Title: Proteins in pooled type I fibers from untrained men's skeletal muscle (rows 1–239 of 2874)

Single fibers were dissected from skeletal muscle biopsies of healthy untrained men, typed by their myosin heavy chain isoform, and pooled by type. Type I (slow-twitch) fibers rely mainly on oxidative metabolism and use slow isoforms of myosin and troponin. These samples were taken before an 8-week resistance training programme.

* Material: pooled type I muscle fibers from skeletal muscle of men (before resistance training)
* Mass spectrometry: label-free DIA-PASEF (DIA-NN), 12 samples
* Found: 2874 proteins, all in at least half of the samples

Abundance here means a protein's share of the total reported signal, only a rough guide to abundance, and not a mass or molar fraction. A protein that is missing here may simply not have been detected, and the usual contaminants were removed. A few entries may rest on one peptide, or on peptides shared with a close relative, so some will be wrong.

1. MYH7 – Myosin-7 [P12883] | 4.7%
2. MYL3 – Myosin light chain 3 [P08590] | 2.4%
3. MB – Myoglobin [P02144] | 2.3%
4. TPM3 – Tropomyosin alpha-3 chain [P06753] | 2.2%
5. HBA1 – Hemoglobin subunit alpha [P69905] | 1.8%
6. MYL2 – Myosin regulatory light chain 2, ventricular/cardiac muscle isoform [P10916] | 1.7%
7. ACTA1 – Actin, alpha skeletal muscle [P68133] | 1.6%
8. CA3 – Carbonic anhydrase 3 [P07451] | 1.5%
9. CKM – Creatine kinase M-type [P06732] | 1.4%
10. TPM1 – Tropomyosin alpha-1 chain [P09493] | 1.4%
11. ACTN2 – Alpha-actinin-2 [P35609] | 1.3%
12. HBB – Hemoglobin subunit beta [P68871] | 1.2%
13. ATP5F1B – ATP synthase F(1) complex subunit beta, mitochondrial [P06576] | 1.1%
14. TNNC1 – Troponin C, slow skeletal and cardiac muscles [P63316] | 1.1%
15. MDH2 – Malate dehydrogenase, mitochondrial [P40926] | 1%
16. SLC25A4 – ADP/ATP translocase 1 [P12235] | 1%
17. FABP3 – Fatty acid-binding protein, heart [P05413] | 1%
18. CKMT2 – Creatine kinase S-type, mitochondrial [P17540] | 0.9%
19. PYGM – Glycogen phosphorylase, muscle form [P11217] | 0.85%
20. TNNI1 – Troponin I, slow skeletal muscle [P19237] | 0.85%
21. TNNT1 – Troponin T, slow skeletal muscle [P13805] | 0.85%
22. ALB – Albumin [P02768] | 0.84%
23. GAPDH – Glyceraldehyde-3-phosphate dehydrogenase [P04406] | 0.83%
24. MDH1 – Malate dehydrogenase, cytoplasmic [P40925] | 0.8%
25. ALDOA – Fructose-bisphosphate aldolase A [P04075] | 0.72%
26. MYL1 – Myosin light chain 1/3, skeletal muscle isoform [P05976] | 0.69%
27. MYBPC1 – Myosin-binding protein C, slow-type [Q00872] | 0.67%
28. CRYAB – Alpha-crystallin B chain [P02511] | 0.65%
29. ACTA2 – Actin, aortic smooth muscle [P62736] | 0.6%
30. DES – Desmin [P17661] | 0.57%
31. PGM1 – Phosphoglucomutase-1 [P36871] | 0.55%
32. FHL1 – Four and a half LIM domains protein 1 [Q13642] | 0.52%
33. COX5B – Cytochrome c oxidase subunit 5B, mitochondrial [P10606] | 0.51%
34. GOT1 – Aspartate aminotransferase, cytoplasmic [P17174] | 0.49%
35. KLHL41 – Kelch-like protein 41 [O60662] | 0.48%
36. HSPB1 – Heat shock protein beta-1 [P04792] | 0.47%
37. PGK1 – Phosphoglycerate kinase 1 [P00558] | 0.46%
38. ENO2 – Gamma-enolase [P09104] | 0.46%
39. ATP5F1A – ATP synthase F(1) complex subunit alpha, mitochondrial [P25705] | 0.46%
40. MYOM1 – Myomesin-1 [P52179] | 0.46%
41. IDH2 – Isocitrate dehydrogenase [NADP], mitochondrial [P48735] | 0.45%
42. COX6B1 – Cytochrome c oxidase subunit 6B1 [P14854] | 0.44%
43. LDHA – L-lactate dehydrogenase A chain [P00338] | 0.42%
44. LGALS1 – Galectin-1 [P09382] | 0.39%
45. NIPSNAP2 – Protein NipSnap homolog 2 [O75323] | 0.38%
46. PGAM2 – Phosphoglycerate mutase 2 [P15259] | 0.38%
47. PKM – Pyruvate kinase PKM [P14618] | 0.38%
48. TPI1 – Triosephosphate isomerase [P60174] | 0.37%
49. TPM2 – Tropomyosin beta chain [P07951] | 0.35%
50. HSPA8 – Heat shock cognate 71 kDa protein [P11142] | 0.35%
51. ATP2A2 – Sarcoplasmic/endoplasmic reticulum calcium ATPase 2 [P16615] | 0.35%
52. MYOM2 – Myomesin-2 [P54296] | 0.35%
53. ACADM – Medium-chain specific acyl-CoA dehydrogenase, mitochondrial [P11310] | 0.34%
54. COX4I1 – Cytochrome c oxidase subunit 4 isoform 1, mitochondrial [P13073] | 0.34%
55. CASQ2 – Calsequestrin-2 [O14958] | 0.32%
56. ATP5MF – ATP synthase F(0) complex subunit f, mitochondrial [P56134] | 0.32%
57. HSPB6 – Heat shock protein beta-6 [O14558] | 0.31%
58. AKR1B1 – Aldo-keto reductase family 1 member B1 [P15121] | 0.31%
59. OGDH – 2-oxoglutarate dehydrogenase complex component E1 [Q02218] | 0.31%
60. FLNC – Filamin-C [Q14315] | 0.3%
61. TRIM72 – Tripartite motif-containing protein 72 [Q6ZMU5] | 0.29%
62. CS – Citrate synthase, mitochondrial [O75390] | 0.29%
63. PRDX6 – Peroxiredoxin-6 [P30041] | 0.27%
64. ENO3 – Beta-enolase [P13929] | 0.27%
65. ATP5PB – ATP synthase peripheral stalk subunit b, mitochondrial [P24539] | 0.27%
66. PDLIM3 – PDZ and LIM domain protein 3 [Q53GG5] | 0.27%
67. ANXA6 – Annexin A6 [P08133] | 0.26%
68. ACO2 – Aconitate hydratase, mitochondrial [Q99798] | 0.26%
69. PRDX3 – Thioredoxin-dependent peroxide reductase, mitochondrial [P30048] | 0.25%
70. LDHB – L-lactate dehydrogenase B chain [P07195] | 0.25%
71. ANKRD2 – Ankyrin repeat domain-containing protein 2 [Q9GZV1] | 0.25%
72. NDUFA8 – NADH dehydrogenase [ubiquinone] 1 alpha subcomplex subunit 8 [P51970] | 0.25%
73. PDLIM5 – PDZ and LIM domain protein 5 [Q96HC4] | 0.25%
74. DBI – Acyl-CoA-binding protein [P07108] | 0.25%
75. GOT2 – Aspartate aminotransferase, mitochondrial [P00505] | 0.24%
76. HSPA1A – Heat shock 70 kDa protein 1A [P0DMV8] | 0.24%
77. MYOT – Myotilin [Q9UBF9] | 0.24%
78. UQCRC1 – Cytochrome b-c1 complex subunit 1, mitochondrial [P31930] | 0.23%
79. VDAC1 – Non-selective voltage-gated ion channel VDAC1 [P21796] | 0.23%
80. NDUFA13 – NADH dehydrogenase [ubiquinone] 1 alpha subcomplex subunit 13 [Q9P0J0] | 0.23%
81. NDUFS1 – NADH-ubiquinone oxidoreductase 75 kDa subunit, mitochondrial [P28331] | 0.22%
82. GATAD2B – Transcriptional repressor p66-beta [Q8WXI9] | 0.22%
83. SRL – Sarcalumenin [Q86TD4] | 0.22%
84. CA2 – Carbonic anhydrase 2 [P00918] | 0.22%
85. EEF1A2 – Elongation factor 1-alpha 2 [Q05639] | 0.22%
86. ATP5PF – ATP synthase peripheral stalk subunit F6, mitochondrial [P18859] | 0.22%
87. PDHB – Pyruvate dehydrogenase E1 component subunit beta, mitochondrial [P11177] | 0.22%
88. PDHA1 – Pyruvate dehydrogenase E1 component subunit alpha, somatic form, mitochondrial [P08559] | 0.22%
89. UQCRC2 – Cytochrome b-c1 complex subunit 2, mitochondrial [P22695] | 0.21%
90. KSR2 – Kinase suppressor of Ras 2 [Q6VAB6] | 0.21%
91. NEB – Nebulin [P20929] | 0.2%
92. MT-CO2 – Cytochrome c oxidase subunit 2 [P00403] | 0.2%
93. SOD2 – Superoxide dismutase [Mn], mitochondrial [P04179] | 0.2%
94. HSPD1 – 60 kDa heat shock protein, mitochondrial [P10809] | 0.2%
95. AK1 – Adenylate kinase isoenzyme 1 [P00568] | 0.2%
96. NDUFAB1 – Acyl carrier protein, mitochondrial [O14561] | 0.2%
97. PEBP1 – Phosphatidylethanolamine-binding protein 1 [P30086] | 0.19%
98. MYH6 – Myosin-6 [P13533] | 0.19%
99. LDB3 – LIM domain-binding protein 3 [O75112] | 0.19%
100. GPI – Glucose-6-phosphate isomerase [P06744] | 0.19%
101. UQCRB – Cytochrome b-c1 complex subunit 7 [P14927] | 0.19%
102. HADHB – Trifunctional enzyme subunit beta, mitochondrial [P55084] | 0.19%
103. ATP5F1C – ATP synthase F(1) complex subunit gamma, mitochondrial [P36542] | 0.19%
104. NDUFS8 – NADH dehydrogenase [ubiquinone] iron-sulfur protein 8, mitochondrial [O00217] | 0.18%
105. SLC25A3 – Solute carrier family 25 member 3 [Q00325] | 0.18%
106. YWHAE – 14-3-3 protein epsilon [P62258] | 0.18%
107. PRDX2 – Peroxiredoxin-2 [P32119] | 0.18%
108. ATP5PD – ATP synthase peripheral stalk subunit d, mitochondrial [O75947] | 0.18%
109. PYGB – Glycogen phosphorylase, brain form [P11216] | 0.18%
110. CASQ1 – Calsequestrin-1 [P31415] | 0.18%
111. AGL – Glycogen debranching enzyme [P35573] | 0.17%
112. MYL6B – Myosin light chain 6B [P14649] | 0.17%
113. SUCLA2 – Succinate--CoA ligase [ADP-forming] subunit beta, mitochondrial [Q9P2R7] | 0.17%
114. TUBB4B – Tubulin beta-4B chain [P68371] | 0.17%
115. ACADVL – Very long-chain specific acyl-CoA dehydrogenase, mitochondrial [P49748] | 0.17%
116. HADHA – Trifunctional enzyme subunit alpha, mitochondrial [P40939] | 0.16%
117. SDHB – Succinate dehydrogenase [ubiquinone] iron-sulfur subunit, mitochondrial [P21912] | 0.16%
118. PFKM – ATP-dependent 6-phosphofructokinase, muscle type [P08237] | 0.16%
119. CRAT – Carnitine O-acetyltransferase [P43155] | 0.16%
120. CMBL – Carboxymethylenebutenolidase homolog [Q96DG6] | 0.16%
121. ENO1 – Alpha-enolase [P06733] | 0.16%
122. PRDX5 – Peroxiredoxin-5, mitochondrial [P30044] | 0.16%
123. VDAC3 – Non-selective voltage-gated ion channel VDAC3 [Q9Y277] | 0.16%
124. DLAT – Dihydrolipoyllysine-residue acetyltransferase component of pyruvate dehydrogenase complex, mitochondrial [P10515] | 0.15%
125. H4C1 – Histone H4 [P62805] | 0.15%
126. CD9 – CD9 antigen [P21926] | 0.15%
127. IGHG1 – Immunoglobulin heavy constant gamma 1 [P01857] | 0.15%
128. PADI2 – Protein-arginine deiminase type-2 [Q9Y2J8] | 0.15%
129. COX7A1 – Cytochrome c oxidase subunit 7A1, mitochondrial [P24310] | 0.15%
130. UQCRH – Cytochrome b-c1 complex subunit 6, mitochondrial [P07919] | 0.15%
131. CYC1 – Cytochrome c1, heme protein, mitochondrial [P08574] | 0.15%
132. ACAT1 – Acetyl-CoA acetyltransferase, mitochondrial [P24752] | 0.15%
133. UQCRFS1 – Cytochrome b-c1 complex subunit Rieske, mitochondrial [P47985] | 0.15%
134. CFL2 – Cofilin-2 [Q9Y281] | 0.15%
135. ACTB – Actin, cytoplasmic 1 [P60709] | 0.15%
136. CKB – Creatine kinase B-type [P12277] | 0.14%
137. MYH3 – Myosin-3 [P11055] | 0.14%
138. IGKC – Immunoglobulin kappa constant [P01834] | 0.14%
139. COX5A – Cytochrome c oxidase subunit 5A, mitochondrial [P20674] | 0.14%
140. UQCR10 – Cytochrome b-c1 complex subunit 9 [Q9UDW1] | 0.14%
141. GSTO1 – Glutathione S-transferase omega-1 [P78417] | 0.14%
142. GLO1 – Lactoylglutathione lyase [Q04760] | 0.14%
143. AMPD1 – AMP deaminase 1 [P23109] | 0.14%
144. SOD1 – Superoxide dismutase [Cu-Zn] [P00441] | 0.14%
145. PRUNE1 – Exopolyphosphatase PRUNE1 [Q86TP1] | 0.14%
146. COQ9 – Ubiquinone biosynthesis protein COQ9, mitochondrial [O75208] | 0.14%
147. ETFA – Electron transfer flavoprotein subunit alpha, mitochondrial [P13804] | 0.14%
148. DLST – Dihydrolipoyllysine-residue succinyltransferase component of 2-oxoglutarate dehydrogenase complex, mitochondrial [P36957] | 0.13%
149. SUCLG1 – Succinate--CoA ligase [ADP/GDP-forming] subunit alpha, mitochondrial [P53597] | 0.13%
150. THOC2 – THO complex subunit 2 [Q8NI27] | 0.13%
151. PPIA – Peptidyl-prolyl cis-trans isomerase A [P62937] | 0.13%
152. DECR1 – 2,4-dienoyl-CoA reductase [(3E)-enoyl-CoA-producing], mitochondrial [Q16698] | 0.13%
153. VDAC2 – Non-selective voltage-gated ion channel VDAC2 [P45880] | 0.13%
154. UGDH – UDP-glucose 6-dehydrogenase [O60701] | 0.13%
155. CA1 – Carbonic anhydrase 1 [P00915] | 0.13%
156. HBD – Hemoglobin subunit delta [P02042] | 0.12%
157. S100A1 – Protein S100-A1 [P23297] | 0.12%
158. TCAP – Telethonin [O15273] | 0.12%
159. GSTM2 – Glutathione S-transferase Mu 2 [P28161] | 0.12%
160. ALDH1A1 – Aldehyde dehydrogenase 1A1 [P00352] | 0.12%
161. ALDH3A2 – Aldehyde dehydrogenase family 3 member A2 [P51648] | 0.12%
162. DLD – Dihydrolipoyl dehydrogenase, mitochondrial [P09622] | 0.12%
163. ACSL1 – Long-chain-fatty-acid--CoA ligase 1 [P33121] | 0.12%
164. COQ8A – Atypical kinase COQ8A, mitochondrial [Q8NI60] | 0.11%
165. NDUFS3 – NADH dehydrogenase [ubiquinone] iron-sulfur protein 3, mitochondrial [O75489] | 0.11%
166. CSRP3 – Cysteine and glycine-rich protein 3 [P50461] | 0.11%
167. GPD1 – Glycerol-3-phosphate dehydrogenase [NAD(+)], cytoplasmic [P21695] | 0.11%
168. TTN – Titin [Q8WZ42] | 0.11%
169. NDUFA9 – NADH dehydrogenase [ubiquinone] 1 alpha subcomplex subunit 9, mitochondrial [Q16795] | 0.11%
170. TUBA4A – Tubulin alpha-4A chain [P68366] | 0.11%
171. MIF – Macrophage migration inhibitory factor [P14174] | 0.11%
172. NT5C3A – Cytosolic 5'-nucleotidase 3A [Q9H0P0] | 0.11%
173. NDUFB10 – NADH dehydrogenase [ubiquinone] 1 beta subcomplex subunit 10 [O96000] | 0.11%
174. NDUFB4 – NADH dehydrogenase [ubiquinone] 1 beta subcomplex subunit 4 [O95168] | 0.11%
175. HSPB7 – Heat shock protein beta-7 [Q9UBY9] | 0.11%
176. MT-ATP8 – ATP synthase F(0) complex subunit 8 [P03928] | 0.11%
177. C1QBP – Complement component 1 Q subcomponent-binding protein, mitochondrial [Q07021] | 0.11%
178. RPS27A – Ubiquitin-ribosomal protein eS31 fusion protein [P62979] | 0.11%
179. MYOZ1 – Myozenin-1 [Q9NP98] | 0.11%
180. MACROD1 – ADP-ribose glycohydrolase MACROD1 [Q9BQ69] | 0.1%
181. ACOT2 – Acyl-coenzyme A thioesterase 2, mitochondrial [P49753] | 0.1%
182. GSTP1 – Glutathione S-transferase P [P09211] | 0.1%
183. SMPX – Small muscular protein [Q9UHP9] | 0.1%
184. MYH13 – Myosin-13 [Q9UKX3] | 0.1%
185. ATP5ME – ATP synthase F(0) complex subunit e, mitochondrial [P56385] | 0.1%
186. UGP2 – UTP--glucose-1-phosphate uridylyltransferase [Q16851] | 0.1%
187. CAPZA2 – F-actin-capping protein subunit alpha-2 [P47755] | 0.1%
188. NDUFA10 – NADH dehydrogenase [ubiquinone] 1 alpha subcomplex subunit 10, mitochondrial [O95299] | 0.099%
189. PRDX1 – Peroxiredoxin-1 [Q06830] | 0.098%
190. NDUFV2 – NADH dehydrogenase [ubiquinone] flavoprotein 2, mitochondrial [P19404] | 0.097%
191. HSP90AB1 – Heat shock protein HSP 90-beta [P08238] | 0.097%
192. SEL1L3 – Protein sel-1 homolog 3 [Q68CR1] | 0.096%
193. VIM – Vimentin [P08670] | 0.096%
194. SH3BGR – SH3 domain-binding glutamic acid-rich protein [P55822] | 0.096%
195. HSDL2 – Hydroxysteroid dehydrogenase-like protein 2 [Q6YN16] | 0.093%
196. TUFM – Elongation factor Tu, mitochondrial [P49411] | 0.093%
197. TF – Serotransferrin [P02787] | 0.09%
198. ATP2A1 – Sarcoplasmic/endoplasmic reticulum calcium ATPase 1 [O14983] | 0.09%
199. TMOD4 – Tropomodulin-4 [Q9NZQ9] | 0.089%
200. HADH – Hydroxyacyl-coenzyme A dehydrogenase, mitochondrial [Q16836] | 0.087%
201. ATP5MK – ATP synthase F(0) complex subunit k, mitochondrial [Q96IX5] | 0.087%
202. CYB5R1 – NADH-cytochrome b5 reductase 1 [Q9UHQ9] | 0.086%
203. ALDH4A1 – Delta-1-pyrroline-5-carboxylate dehydrogenase, mitochondrial [P30038] | 0.086%
204. NDUFA4 – Cytochrome c oxidase subunit NDUFA4 [O00483] | 0.085%
205. MYOM3 – Myomesin-3 [Q5VTT5] | 0.084%
206. HSPB2 – Heat shock protein beta-2 [Q16082] | 0.084%
207. DDT – D-dopachrome decarboxylase [P30046] | 0.083%
208. NOSIP – Nitric oxide synthase-interacting protein [Q9Y314] | 0.082%
209. MSN – Moesin [P26038] | 0.082%
210. SMTN – Smoothelin [P53814] | 0.082%
211. SYNM – Synemin [O15061] | 0.081%
212. KLHL40 – Kelch-like protein 40 [Q2TBA0] | 0.081%
213. SAMM50 – Sorting and assembly machinery component 50 homolog [Q9Y512] | 0.08%
214. COX6C – Cytochrome c oxidase subunit 6C [P09669] | 0.08%
215. P4HB – Protein disulfide-isomerase [P07237] | 0.079%
216. SYNPO2 – Synaptopodin-2 [Q9UMS6] | 0.079%
217. MYOZ2 – Myozenin-2 [Q9NPC6] | 0.078%
218. IMMT – MICOS complex subunit MIC60 [Q16891] | 0.077%
219. NDUFB3 – NADH dehydrogenase [ubiquinone] 1 beta subcomplex subunit 3 [O43676] | 0.076%
220. RAB12 – Ras-related protein Rab-12 [Q6IQ22] | 0.076%
221. ESD – S-formylglutathione hydrolase [P10768] | 0.076%
222. PCBD2 – Pterin-4-alpha-carbinolamine dehydratase 2 [Q9H0N5] | 0.076%
223. IGHG2 – Immunoglobulin heavy constant gamma 2 [P01859] | 0.075%
224. NDUFV1 – NADH dehydrogenase [ubiquinone] flavoprotein 1, mitochondrial [P49821] | 0.075%
225. RPS6KA6 – Ribosomal protein S6 kinase alpha-6 [Q9UK32] | 0.074%
226. COX6A2 – Cytochrome c oxidase subunit 6A2, mitochondrial [Q02221] | 0.074%
227. ACTBL2 – Beta-actin-like protein 2 [Q562R1] | 0.074%
228. CISD1 – CDGSH iron-sulfur domain-containing protein 1 [Q9NZ45] | 0.073%
229. BIN1 – Myc box-dependent-interacting protein 1 [O00499] | 0.073%
230. ANXA7 – Annexin A7 [P20073] | 0.072%
231. ECH1 – Delta(3,5)-Delta(2,4)-dienoyl-CoA isomerase, mitochondrial [Q13011] | 0.072%
232. FBP2 – Fructose-1,6-bisphosphatase isozyme 2 [O00757] | 0.071%
233. MYH8 – Myosin-8 [P13535] | 0.07%
234. WDR1 – WD repeat-containing protein 1 [O75083] | 0.07%
235. ECHS1 – Enoyl-CoA hydratase, mitochondrial [P30084] | 0.07%
236. GSTM3 – Glutathione S-transferase Mu 3 [P21266] | 0.07%
237. SDHA – Succinate dehydrogenase [ubiquinone] flavoprotein subunit, mitochondrial [P31040] | 0.069%
238. ATP5PO – ATP synthase peripheral stalk subunit OSCP, mitochondrial [P48047] | 0.068%
239. EEF2 – Elongation factor 2 [P13639] | 0.066%

The top of the list is made up of slow contractile isoforms (MYH7, MYL3, TNNC1, TNNI1, TNNT1), with myoglobin and mitochondrial enzymes such as ATP synthase and malate dehydrogenase, as expected for oxidative fibers. Hemoglobin and albumin come from blood and interstitial fluid carried over from the biopsy, not from the fibers themselves.